**XRCC5, X-ray repair cross complementing 5, Sus scrofa**

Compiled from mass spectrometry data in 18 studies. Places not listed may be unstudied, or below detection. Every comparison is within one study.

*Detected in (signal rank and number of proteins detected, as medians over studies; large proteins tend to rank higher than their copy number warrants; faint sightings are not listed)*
- endometrium — rank 580 of 5100 (1 study)
- oocytes — rank 610 of 1700 (1 study)
- granulosa cells — rank 900 of 3700 (2 studies, 610 to 1200)
- pancreatic ductal organoids — rank 1700 of 8300 (1 study)
- pancreas — rank 1500 of 6500 (2 studies, 1400 to 1600)
- lung — rank 1500 of 4600 (1 study)
- liver — rank 1700 of 5600 (1 study)
- peripheral blood mononuclear cells — rank 1200 of 2800 (1 study)
- anterior pituitary cells — rank 1900 of 6400 (1 study)
- lung — rank 1700 of 4200 (2 studies, 1300 to 2100)
- longissimus dorsi muscle — rank 2000 of 5100 (1 study)
- stomach fundus — rank 1400 of 2400 (1 study)
- ileum — rank 1700 of 3300 (1 study)
- jejunum — rank 1900 of 3500 (1 study)
- duodenum — rank 1900 of 3500 (1 study)
- airway leukocytes — rank 1600 of 2400 (1 study)
- lung lower lobe — rank 1900 of 3200 (1 study)
- distal colon — rank 2000 of 3200 (1 study)
- stomach pylorus — rank 2000 of 3000 (1 study)
- kidney — rank 2300 of 3300 (1 study)
- proximal colon — rank 2400 of 3500 (1 study)
- right atrium — rank 3600 of 5200 (1 study)
- left atrium — rank 3600 of 5200 (1 study)

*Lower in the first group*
- longissimus dorsi muscle of small-body Lijiang pigs | 6 months vs 0 months old, small-body Lijiang pigs | 3.1-fold (n=3)